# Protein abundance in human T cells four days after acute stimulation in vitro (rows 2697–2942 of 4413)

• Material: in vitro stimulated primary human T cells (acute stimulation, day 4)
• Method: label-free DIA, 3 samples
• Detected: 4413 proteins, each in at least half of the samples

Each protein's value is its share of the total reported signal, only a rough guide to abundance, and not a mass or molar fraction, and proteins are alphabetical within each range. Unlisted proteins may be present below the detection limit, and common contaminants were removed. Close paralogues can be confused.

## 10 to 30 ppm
gene	accession
ANKLE2	Q86XL3
APOL3	O95236
ATG4B	Q9Y4P1
DNAJC21	Q5F1R6
EXOC7	Q9UPT5
GABARAPL2	P60520
MRPS12	O15235
NT5C	Q8TCD5
SLC25A13	Q9UJS0

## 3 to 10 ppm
symbol	accession
ABCC1	P33527
ABHD11	Q8NFV4
ABHD14B	Q96IU4
ACOX3	O15254
ACSL1	P33121
ACTA1	P68133
ADH6	P28332
AGL	P35573
AGPAT5	Q9NUQ2
AKAP17A	Q02040
ALKBH5	Q6P6C2
AMDHD2	Q9Y303
APIP	Q96GX9
APOBEC3D	Q96AK3
ARAP1	Q96P48
ARFGAP3	Q9NP61
ARHGAP18	Q8N392
ARID1A	O14497
ARMC1	Q9NVT9
ARMT1	Q9H993
ASF1A	Q9Y294
ATG7	O95352
ATM	Q13315
ATP5ME	P56385
ATPAF1	Q5TC12
AURKA	O14965
AVL9	Q8NBF6
BRAP	Q7Z569
BTN3A3	O00478
BUB1B	O60566
C1orf52	Q8N6N3
C9orf78	Q9NZ63
CCNB1	P14635
CD3G	P09693
CD82	P27701
CDS2	O95674
CEP41	Q9BYV8
CFAP298	P57076
CHAF1B	Q13112
CHTF18	Q8WVB6
CIP2A	Q8TCG1
CLEC2B	Q92478
CLPP	Q16740
CMAS	Q8NFW8
CNNM3	Q8NE01
CNOT7	Q9UIV1
COA6	Q5JTJ3
COG4	Q9H9E3
CRNKL1	Q9BZJ0
CRYZL1	O95825
CSTB	P04080
CWC27	Q6UX04
DNAJC10	Q8IXB1
DTL	Q9NZJ0
DYNLL1	P63167
EARS2	Q5JPH6
ECD	O95905
EEFSEC	P57772
EHBP1L1	Q8N3D4
ERAL1	O75616
ETHE1	O95571
EXOC1	Q9NV70
EXOC2	Q96KP1
EXOC4	Q96A65
EXOC8	Q8IYI6
EXOSC5	Q9NQT4
FAM120B	Q96EK7
FANCD2	Q9BXW9
FAS	P25445
FASTKD2	Q9NYY8
FASTKD5	Q7L8L6
FBXO6	Q9NRD1
FLAD1	Q8NFF5
FLOT2	Q14254
FNBP4	Q8N3X1
FTSJ1	Q9UET6
GAK	O14976
GATAD2A	Q86YP4
GCC2	Q8IWJ2
GIMAP1	Q8WWP7
GPN3	Q9UHW5
GTF2E2	P29084
GUSB	P08236
HAX1	O00165
HDHD2	Q9H0R4
HECTD3	Q5T447
HIRIP3	Q9BW71
HMGA1	P17096
HNRNPH2	P55795
IFI35	P80217
INTS3	Q68E01
IPO11	Q9UI26
IRF2BPL	Q9H1B7
IRF3	Q14653
ITCH	Q96J02
ITK	Q08881
KNOP1	Q1ED39
LAGE3	Q14657
LEO1	Q8WVC0
LIF	P15018
LNPK	Q9C0E8
LPCAT3	Q6P1A2
MALSU1	Q96EH3
MAOA	P21397
MAP2K2	P36507
MAPKAPK3	Q16644
MARS2	Q96GW9
MEPCE	Q7L2J0
MMAB	Q96EY8
MON1B	Q7L1V2
MPP1	Q00013
MRPL32	Q9BYC8
MRPL46	Q9H2W6
MRPS14	O60783
MRPS5	P82675
MTOR	P42345
MVB12A	Q96EY5
MYH10	P35580
MYO1E	Q12965
MYO9B	Q13459
NADSYN1	Q6IA69
NBEAL2	Q6ZNJ1
NDRG3	Q9UGV2
NHLRC2	Q8NBF2
NIT1	Q86X76
NOM1	Q5C9Z4
NSMCE3	Q96MG7
NSUN4	Q96CB9
NT5C3A	Q9H0P0
OARD1	Q9Y530
OPTN	Q96CV9
OSBPL9	Q96SU4
PARP14	Q460N5
PCLAF	Q15004
PDK3	Q15120
PDPR	Q8NCN5
PEX3	P56589
PFKFB3	Q16875
PGLS	O95336
PKN2	Q16513
PLGRKT	Q9HBL7
PLSCR1	O15162
PNKP	Q96T60
PNPLA6	Q8IY17
PNPO	Q9NVS9
POLDIP3	Q9BY77
POLR2C	P19387
POLR3A	O14802
POLR3B	Q9NW08
PPAN	Q9NQ55
PPCS	Q9HAB8
PPP1R12C	Q9BZL4
PPP2R1B	P30154
PPP2R5A	Q15172
PRKCA	P17252
PRPSAP1	Q14558
PRRC1	Q96M27
PTK2B	Q14289
PTPN23	Q9H3S7
PUM1	Q14671
PXN	P49023
PYCARD	Q9ULZ3
QTRT1	Q9BXR0
RAB1A	P62820
RAB9A	P51151
RAD23A	P54725
RBM19	Q9Y4C8
RBM42	Q9BTD8
RENBP	P51606
RFTN1	Q14699
RHOT1	Q8IXI2
RNF113A	O15541
RNGTT	O60942
RPAP1	Q9BWH6
RPS6KB2	Q9UBS0
RRP9	O43818
RSBN1	Q5VWQ0
RTF2	Q9BY42
RUNX3	Q13761
SAAL1	Q96ER3
SBF1	O95248
SDAD1	Q9NVU7
SH2D3C	Q8N5H7
SKAP1	Q86WV1
SLC12A2	P55011
SLC30A7	Q8NEW0
SLFN11	Q7Z7L1
SMARCC2	Q8TAQ2
SMG9	Q9H0W8
SNAPIN	O95295
SNX27	Q96L92
SORL1	Q92673
SOS1	Q07889
SQLE	Q14534
STK38	Q15208
STX11	O75558
STX12	Q86Y82
TAF9B	Q9HBM6
TAMM41	Q96BW9
TFB2M	Q9H5Q4
TLE3	Q04726
TMEM192	Q8IY95
TMF1	P82094
TMX4	Q9H1E5
TNIP1	Q15025
TONSL	Q96HA7
TP53RK	Q96S44
TRIM11	Q96F44
TRIM22	Q8IYM9
TRIM33	Q9UPN9
TSG101	Q99816
TSPAN14	Q8NG11
TUBA1A	Q71U36
TXNIP	Q9H3M7
UBE2E2	Q96LR5
UBE2J1	Q9Y385
UBE4B	O95155
UCHL3	P15374
UCKL1	Q9NWZ5
UFSP2	Q9NUQ7
UNC119	Q13432
UPP1	Q16831
USP25	Q9UHP3
UTRN	P46939
VIPAS39	Q9H9C1
VKORC1L1	Q8N0U8
WASHC4	Q2M389
WASHC5	Q12768
WDR11	Q9BZH6
WDR26	Q9H7D7
WDR4	P57081
WDR62	O43379
WDR82	Q6UXN9
WTAP	Q15007
XPO6	Q96QU8
YIF1B	Q5BJH7
ZCCHC8	Q6NZY4